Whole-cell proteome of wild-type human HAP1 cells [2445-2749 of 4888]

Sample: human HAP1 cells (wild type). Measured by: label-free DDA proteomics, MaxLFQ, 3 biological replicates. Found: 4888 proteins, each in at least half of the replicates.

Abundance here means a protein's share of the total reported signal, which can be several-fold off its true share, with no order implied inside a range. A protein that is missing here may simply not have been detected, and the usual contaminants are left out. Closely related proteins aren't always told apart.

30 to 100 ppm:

| Gene | Protein name |
| --- | --- |
| AACS | Acetoacetyl-CoA synthetase |
| AAMP | Angio-associated migratory cell protein |
| AAR2 | Protein AAR2 homolog |
| AATF | Protein AATF |
| ABHD14B | Putative protein-lysine deacylase ABHD14B |
| ACSS2 | Acetyl-coenzyme A synthetase, cytoplasmic |
| ACTR1B | Beta-centractin |
| ACYP1 | Acylphosphatase-1 |
| ADI1 | Acireductone dioxygenase |
| AFG2A | ATPase family gene 2 protein homolog A |
| AGO2 | Protein argonaute-2 |
| AIF1L | Allograft inflammatory factor 1-like |
| ANAPC1 | Anaphase-promoting complex subunit 1 |
| ANAPC7 | Anaphase-promoting complex subunit 7 |
| ANKRD17 | Ankyrin repeat domain-containing protein 17 |
| APAF1 | Apoptotic protease-activating factor 1 |
| ARHGAP10 | Rho GTPase-activating protein 10 |
| ARHGAP35 | Rho GTPase-activating protein 35 |
| ARHGEF1 | Rho guanine nucleotide exchange factor 1 |
| ARIH2 | E3 ubiquitin-protein ligase ARIH2 |
| ARL2BP | ADP-ribosylation factor-like protein 2-binding protein |
| ARRB2 | Beta-arrestin-2 |
| ATP5PB | ATP synthase peripheral stalk subunit b, mitochondrial |
| ATRIP | ATR-interacting protein |
| BID | BH3-interacting domain death agonist |
| BOD1 | Biorientation of chromosomes in cell division protein 1 |
| BOD1L1 | Biorientation of chromosomes in cell division protein 1-like 1 |
| BPNT1 | 3'(2'),5'-bisphosphate nucleotidase 1 |
| BRAT1 | Integrator complex assembly factor BRAT1 |
| BRD2 | Bromodomain-containing protein 2 |
| BRD3 | Bromodomain-containing protein 3 |
| BST2 | Bone marrow stromal antigen 2 |
| C19orf53 | Leydig cell tumor 10 kDa protein homolog |
| C9orf78 | Splicing factor C9orf78 |
| CA8 | Carbonic anhydrase-related protein |
| CAND2 | Cullin-associated NEDD8-dissociated protein 2 |
| CAP2 | Adenylyl cyclase-associated protein 2 |
| CCDC191 | Coiled-coil domain-containing protein 191 |
| CCDC47 | PAT complex subunit CCDC47 |
| CCNB1 | G2/mitotic-specific cyclin-B1 |
| CD47 | Leukocyte surface antigen CD47 |
| CDH2 | Cadherin-2 |
| CDK2AP1 | Cyclin-dependent kinase 2-associated protein 1 |
| CDK9 | Cyclin-dependent kinase 9 |
| CDKN2AIPNL | CDKN2AIP N-terminal-like protein |
| CENPF | Centromere protein F |
| CETN2 | Centrin-2 |
| CHML | Rab proteins geranylgeranyltransferase component A 2 |
| CHMP1B | Charged multivesicular body protein 1b |
| CHURC1 | Protein Churchill |
| CLASRP | CLK4-associating serine/arginine rich protein |
| CMTR1 | Cap-specific mRNA (nucleoside-2'-O-)-methyltransferase 1 |
| CNOT2 | CCR4-NOT transcription complex subunit 2 |
| COASY | Bifunctional coenzyme A synthase |
| COG4 | Conserved oligomeric Golgi complex subunit 4 |
| COG7 | Conserved oligomeric Golgi complex subunit 7 |
| COMMD8 | COMM domain-containing protein 8 |
| COX6A1 | Cytochrome c oxidase subunit 6A1, mitochondrial |
| COX7A2 | Cytochrome c oxidase subunit 7A2, mitochondrial |
| COX7B | Cytochrome c oxidase subunit 7B, mitochondrial |
| CSTF1 | Cleavage stimulation factor subunit 1 |
| CUSTOS | Protein CUSTOS |
| DAXX | Death domain-associated protein 6 |
| DCAF1 | DDB1- and CUL4-associated factor 1 |
| DDX51 | ATP-dependent RNA helicase DDX51 |
| DDX56 | Probable ATP-dependent RNA helicase DDX56 |
| DHPS | Deoxyhypusine synthase |
| DHX16 | Pre-mRNA-splicing factor ATP-dependent RNA helicase DHX16 |
| DLG3 | Disks large homolog 3 |
| DNAJC3 | DnaJ homolog subfamily C member 3 |
| DPP9 | Dipeptidyl peptidase 9 |
| DPYSL4 | Dihydropyrimidinase-related protein 4 |
| DSG2 | Desmoglein-2 |
| DYRK1A | Dual specificity tyrosine-phosphorylation-regulated kinase 1A |
| ECI2 | Enoyl-CoA delta isomerase 2 |
| EED | Polycomb protein EED |
| EFNB1 | Ephrin-B1 |
| EMC8 | ER membrane protein complex subunit 8 |
| ENOSF1 | Mitochondrial enolase superfamily member 1 |
| EPB41L5 | Band 4.1-like protein 5 |
| EPN1 | Epsin-1 |
| ERAP1 | Endoplasmic reticulum aminopeptidase 1 |
| ERCC6L | DNA excision repair protein ERCC-6-like |
| ESF1 | ESF1 homolog |
| EXOC2 | Exocyst complex component 2 |
| FAF2 | FAS-associated factor 2 |
| FAM83D | Protein FAM83D |
| FHL2 | Four and a half LIM domains protein 2 |
| FLII | Protein flightless-1 homolog |
| FLYWCH1 | FLYWCH-type zinc finger-containing protein 1 |
| FNBP1 | Formin-binding protein 1 |
| FOXK1 | Forkhead box protein K1 |
| FOXK2 | Forkhead box protein K2 |
| FRYL | Protein furry homolog-like |
| GAA | Lysosomal alpha-glucosidase |
| GAMT | Guanidinoacetate N-methyltransferase |
| GEMIN6 | Gem-associated protein 6 |
| GIPC1 | PDZ domain-containing protein GIPC1 |
| GLB1 | Beta-galactosidase |
| GLUL | Glutamine synthetase |
| GMPPB | Mannose-1-phosphate guanylyltransferase catalytic subunit beta |
| GNPAT | Dihydroxyacetone phosphate acyltransferase |
| GNPNAT1 | Glucosamine 6-phosphate N-acetyltransferase |
| GOLGA4 | Golgin subfamily A member 4 |
| GPATCH8 | G patch domain-containing protein 8 |
| GRN | Progranulin |
| GSN | Gelsolin |
| GSTA4 | Glutathione S-transferase A4 |
| GSTK1 | Glutathione S-transferase kappa 1 |
| GSTZ1 | Maleylacetoacetate isomerase |
| GTF3C1 | General transcription factor 3C polypeptide 1 |
| GTF3C3 | General transcription factor 3C polypeptide 3 |
| GTF3C5 | General transcription factor 3C polypeptide 5 |
| HCLS1 | Hematopoietic lineage cell-specific protein |
| HDAC6 | Protein deacetylase HDAC6 |
| HERC4 | Probable E3 ubiquitin-protein ligase HERC4 |
| HES1 | Transcription factor HES-1 |
| HEXIM1 | Protein HEXIM1 |
| HGH1 | Protein HGH1 homolog |
| HID1 | Protein HID1 |
| HIRIP3 | HIRA-interacting protein 3 |
| INIP | SOSS complex subunit C |
| ITCH | E3 ubiquitin-protein ligase Itchy homolog |
| ITGAE | Integrin alpha-E |
| ITSN1 | Intersectin-1 |
| JUP | Junction plakoglobin |
| KDM5C | Lysine-specific demethylase 5C |
| KGD4 | Alpha-ketoglutarate dehydrogenase component 4 |
| KIAA1143 | Uncharacterized protein KIAA1143 |
| KIF2A | Kinesin-like protein KIF2A |
| KIF5C | Kinesin heavy chain isoform 5C |
| KNOP1 | Lysine-rich nucleolar protein 1 |
| LAMTOR1 | Ragulator complex protein LAMTOR1 |
| LBH | Protein LBH |
| LCMT1 | Leucine carboxyl methyltransferase 1 |
| LRSAM1 | E3 ubiquitin-protein ligase LRSAM1 |
| LSM1 | U6 snRNA-associated Sm-like protein LSm1 |
| LSM14B | Protein LSM14 homolog B |
| LSM7 | U6 snRNA-associated Sm-like protein LSm7 |
| LTV1 | Protein LTV1 homolog |
| LXN | Latexin |
| LZTFL1 | Leucine zipper transcription factor-like protein 1 |
| MAP1S | Microtubule-associated protein 1S |
| MAP2K3 | Dual specificity mitogen-activated protein kinase kinase 3 |
| MAP2K4 | Dual specificity mitogen-activated protein kinase kinase 4 |
| MAPRE2 | Microtubule-associated protein RP/EB family member 2 |
| MBNL1 | Muscleblind-like protein 1 |
| MDN1 | Midasin |
| MEAF6 | Chromatin modification-related protein MEAF6 |
| MED20 | Mediator of RNA polymerase II transcription subunit 20 |
| MIEN1 | Migration and invasion enhancer 1 |
| MPG | DNA-3-methyladenine glycosylase |
| MPI | Mannose-6-phosphate isomerase |
| MRPL24 | Large ribosomal subunit protein uL24m |
| MRPL46 | Large ribosomal subunit protein mL46 |
| MRPL50 | Large ribosomal subunit protein mL50 |
| MRPS15 | Small ribosomal subunit protein uS15m |
| MRRF | Ribosome-recycling factor, mitochondrial |
| MT-CO2 | Cytochrome c oxidase subunit 2 |
| MTMR1 | Phosphatidylinositol-3-phosphate phosphatase MTMR1 |
| MYO10 | Unconventional myosin-X |
| MYO1B | Unconventional myosin-Ib |
| NDUFA4 | Cytochrome c oxidase subunit NDUFA4 |
| NDUFA7 | NADH dehydrogenase [ubiquinone] 1 alpha subcomplex subunit 7 |
| NDUFS7 | NADH dehydrogenase [ubiquinone] iron-sulfur protein 7, mitochondrial |
| NDUFS8 | NADH dehydrogenase [ubiquinone] iron-sulfur protein 8, mitochondrial |
| NFIC | Nuclear factor 1 C-type |
| NFKB2 | Nuclear factor NF-kappa-B p100 subunit |
| NGDN | Neuroguidin |
| NLE1 | Notchless protein homolog 1 |
| NOL10 | Nucleolar protein 10 |
| NPLOC4 | Nuclear protein localization protein 4 homolog |
| NUDT1 | Oxidized purine nucleoside triphosphate hydrolase |
| NUDT16L1 | Tudor-interacting repair regulator protein |
| NUDT19 | Acyl-coenzyme A diphosphatase NUDT19 |
| NUP153 | Nuclear pore complex protein Nup153 |
| NXF1 | Nuclear RNA export factor 1 |
| OPA1 | Dynamin-like GTPase OPA1, mitochondrial |
| ORC5 | Origin recognition complex subunit 5 |
| OTUD6B | Deubiquitinase OTUD6B |
| PAAF1 | Proteasomal ATPase-associated factor 1 |
| PDE12 | 2',5'-phosphodiesterase 12 |
| PDLIM7 | PDZ and LIM domain protein 7 |
| PHKA1 | Phosphorylase b kinase regulatory subunit alpha, skeletal muscle isoform |
| PLCB3 | 1-phosphatidylinositol 4,5-bisphosphate phosphodiesterase beta-3 |
| PLOD2 | Procollagen-lysine,2-oxoglutarate 5-dioxygenase 2 |
| POGLUT3 | Protein O-glucosyltransferase 3 |
| POLR1C | DNA-directed RNA polymerases I and III subunit RPAC1 |
| POLR3E | DNA-directed RNA polymerase III subunit RPC5 |
| PPAN | Suppressor of SWI4 1 homolog |
| PPIE | Peptidyl-prolyl cis-trans isomerase E |
| PPM1B | Protein phosphatase 1B |
| PPP1R10 | Serine/threonine-protein phosphatase 1 regulatory subunit 10 |
| PPP1R9B | Neurabin-2 |
| PPP4R1 | Serine/threonine-protein phosphatase 4 regulatory subunit 1 |
| PRKAR1A | cAMP-dependent protein kinase type I-alpha regulatory subunit |
| PRPF3 | U4/U6 small nuclear ribonucleoprotein Prp3 |
| PRRC2A | Protein PRRC2A |
| PTBP3 | Polypyrimidine tract-binding protein 3 |
| PTGES2 | Prostaglandin E synthase 2 |
| PTK7 | Inactive tyrosine-protein kinase 7 |
| PTPN13 | Tyrosine-protein phosphatase non-receptor type 13 |
| PURA | Transcriptional activator protein Pur-alpha |
| PXN | Paxillin |
| RAB35 | Ras-related protein Rab-35 |
| RAB3A | Ras-related protein Rab-3A |
| RAB8A | Ras-related protein Rab-8A |
| RAB8B | Ras-related protein Rab-8B |
| RABEPK | Rab9 effector protein with kelch motifs |
| RABGGTA | Geranylgeranyl transferase type-2 subunit alpha |
| RAI14 | Ankycorbin |
| RAMAC | RNA guanine-N7 methyltransferase activating subunit |
| RAP1B | Ras-related protein Rap-1b |
| RBM45 | RNA-binding protein 45 |
| RCOR1 | REST corepressor 1 |
| REPS1 | RalBP1-associated Eps domain-containing protein 1 |
| RFK | Riboflavin kinase |
| RGS10 | Regulator of G-protein signaling 10 |
| RIOX2 | Ribosomal oxygenase 2 |
| RIPOR1 | Rho family-interacting cell polarization regulator 1 |
| RMDN1 | Regulator of microtubule dynamics protein 1 |
| RNF113A | E3 ubiquitin-protein ligase RNF113A |
| RNF214 | RING finger protein 214 |
| RNF40 | E3 ubiquitin-protein ligase BRE1B |
| RPAP1 | RNA polymerase II-associated protein 1 |
| RPAP3 | RNA polymerase II-associated protein 3 |
| RPE | Ribulose-phosphate 3-epimerase |
| RPF2 | Ribosome production factor 2 homolog |
| RPRD1A | Regulation of nuclear pre-mRNA domain-containing protein 1A |
| RPRD2 | Regulation of nuclear pre-mRNA domain-containing protein 2 |
| RRAGA | Ras-related GTP-binding protein A |
| SACS | Sacsin |
| SAMM50 | Sorting and assembly machinery component 50 homolog |
| SAP30 | Histone deacetylase complex subunit SAP30 |
| SARS2 | Serine--tRNA ligase, mitochondrial |
| SCAF11 | Protein SCAF11 |
| SCAMP1 | Secretory carrier-associated membrane protein 1 |
| SCOC | Short coiled-coil protein |
| SCRIB | Protein scribble homolog |
| SENP3 | Sentrin-specific protease 3 |
| SERF2 | Small EDRK-rich factor 2 |
| SH3PXD2B | SH3 and PX domain-containing protein 2B |
| SIRT1 | NAD-dependent protein deacetylase sirtuin-1 |
| SLAIN2 | SLAIN motif-containing protein 2 |
| SLC25A1 | Tricarboxylate transport protein, mitochondrial |
| SLC7A1 | High affinity cationic amino acid transporter 1 |
| SLFN11 | Schlafen family member 11 |
| SMAD4 | Mothers against decapentaplegic homolog 4 |
| SMAD5 | Mothers against decapentaplegic homolog 5 |
| SMYD3 | Histone-lysine N-methyltransferase SMYD3 |
| SNCB | Beta-synuclein |
| SNRNP27 | U4/U6.U5 small nuclear ribonucleoprotein 27 kDa protein |
| SPC25 | Kinetochore protein Spc25 |
| SPCS1 | Signal peptidase complex subunit 1 |
| SPCS2 | Signal peptidase complex subunit 2 |
| SPG21 | Maspardin |
| SRSF10 | Serine/arginine-rich splicing factor 10 |
| SSNA1 | Microtubule nucleation factor SSNA1 |
| STAT5B | Signal transducer and activator of transcription 5B |
| STAU2 | Double-stranded RNA-binding protein Staufen homolog 2 |
| STRN | Striatin |
| STX12 | Syntaxin-12 |
| TARBP2 | RISC-loading complex subunit TARBP2 |
| TARS2 | Threonine--tRNA ligase, mitochondrial |
| TBCE | Tubulin-specific chaperone E |
| TIGAR | Fructose-2,6-bisphosphatase TIGAR |
| TIMELESS | Protein timeless homolog |
| TIMM50 | Mitochondrial import inner membrane translocase subunit TIM50 |
| TM9SF3 | Transmembrane 9 superfamily member 3 |
| TMEM11 | Transmembrane protein 11, mitochondrial |
| TOMM40 | Mitochondrial import receptor subunit TOM40 homolog |
| TRAPPC4 | Trafficking protein particle complex subunit 4 |
| TRAPPC5 | Trafficking protein particle complex subunit 5 |
| TRIP11 | Thyroid receptor-interacting protein 11 |
| TTC19 | Tetratricopeptide repeat protein 19, mitochondrial |
| TTC27 | Tetratricopeptide repeat protein 27 |
| TUBA8 | Tubulin alpha-8 chain |
| UBE2E1 | Ubiquitin-conjugating enzyme E2 E1 |
| UBE2L6 | Ubiquitin/ISG15-conjugating enzyme E2 L6 |
| UBE2R2 | Ubiquitin-conjugating enzyme E2 R2 |
| UBE2T | Ubiquitin-conjugating enzyme E2 T |
| UBP1 | Upstream-binding protein 1 |
| UCK2 | Uridine-cytidine kinase 2 |
| UFM1 | Ubiquitin-fold modifier 1 |
| UPF3B | Regulator of nonsense transcripts 3B |
| UQCRC1 | Cytochrome b-c1 complex subunit 1, mitochondrial |
| UQCRC2 | Cytochrome b-c1 complex subunit 2, mitochondrial |
| USP47 | Ubiquitin carboxyl-terminal hydrolase 47 |
| UTP11 | Probable U3 small nucleolar RNA-associated protein 11 |
| VAMP3 | Vesicle-associated membrane protein 3 |
| VPS28 | Vacuolar protein sorting-associated protein 28 homolog |
| VPS45 | Vacuolar protein sorting-associated protein 45 |
| VPS52 | Vacuolar protein sorting-associated protein 52 homolog |
| WAPL | Wings apart-like protein homolog |
| WASH3P | Putative WAS protein family homolog 3 |
| WDR4 | tRNA (guanine-N(7)-)-methyltransferase non-catalytic subunit WDR4 |
| WDR44 | WD repeat-containing protein 44 |
| WTAP | Pre-mRNA-splicing regulator WTAP |
| XPO6 | Exportin-6 |
| ZC3H13 | Zinc finger CCCH domain-containing protein 13 |
| ZC3H7A | Zinc finger CCCH domain-containing protein 7A |
| ZC3HAV1L | Zinc finger CCCH-type antiviral protein 1-like |
| ZCCHC8 | Zinc finger CCHC domain-containing protein 8 |
| ZNF330 | Zinc finger protein 330 |
| ZNF622 | Cytoplasmic 60S subunit biogenesis factor ZNF622 |